**agrC (Accessory gene regulator protein C) in Staphylococcus aureus**

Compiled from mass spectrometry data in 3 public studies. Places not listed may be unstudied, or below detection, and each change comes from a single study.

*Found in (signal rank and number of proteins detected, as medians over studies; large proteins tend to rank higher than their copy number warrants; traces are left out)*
cultured cells: #800 of 1700 (2 studies, 740 to 870)

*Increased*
6 µM L15 (5 h) vs DMSO [Staphylococcus aureus USA300 Lac (JE2) cells]: 1.7× (n=4)
16 h vs 3 h of growth [cells of Staphylococcus aureus USA300 LAC grown in TSB]: 1.6× (n=4)